# Rattus norvegicus Cmss1 Protein CMSS1

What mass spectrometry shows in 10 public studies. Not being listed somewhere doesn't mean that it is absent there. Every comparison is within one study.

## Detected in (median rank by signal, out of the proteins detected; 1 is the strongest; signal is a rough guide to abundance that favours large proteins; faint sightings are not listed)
R28 cells	#980 of 4200 (1 study)
INS-1 cells	#1300 of 5000 (1 study)
INS-1E cells	#1700 of 6300 (2 studies, 1400 to 2000)
heart primordium	#2100 of 7200 (1 study)
INS-1 832/13 cells	#1700 of 3200 (1 study)
primitive heart tube	#3000 of 7100 (1 study)
RCS cells	#2000 of 3400 (1 study)
spermatids	#2500 of 4200 (1 study)
cardiomyocytes	#3400 of 5500 (1 study)

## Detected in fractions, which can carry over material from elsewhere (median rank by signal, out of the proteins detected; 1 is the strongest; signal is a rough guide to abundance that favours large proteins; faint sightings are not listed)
INS-1E cells, membranes	#1100 of 9300 (1 study)

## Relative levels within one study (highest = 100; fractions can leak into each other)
fractions of INS-1E cells: membranes 100, whole 46, cytoplasm 21, nucleus 20

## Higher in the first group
Tbx18 transduction vs GFP transduction — neonatal rat ventricular myocytes in culture — 1.7-fold (n=5)

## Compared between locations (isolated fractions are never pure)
cytoplasm vs total lysate — Rattus norvegicus INS-1E cells — 2.8-fold lower (n=3)
membrane fraction vs total lysate — Rattus norvegicus INS-1E cells — 1.7-fold higher (n=3)
nucleus vs total lysate — Rattus norvegicus INS-1E cells — 2.3-fold lower (n=3)